# Sus scrofa APBB2 (amyloid beta protein binding family B member 2)

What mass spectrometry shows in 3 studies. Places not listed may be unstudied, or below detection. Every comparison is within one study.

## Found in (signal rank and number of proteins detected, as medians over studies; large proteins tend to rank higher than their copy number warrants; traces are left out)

• left ventricle; #3400 of 5000 (1 study)
• longissimus dorsi muscle; #3500 of 5100 (1 study)
• lung; #4000 of 6100 (1 study)

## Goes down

• 6 months vs 0 months old, small-body Lijiang pigs [longissimus dorsi muscle of small-body Lijiang pigs]: 2.1× (n=3)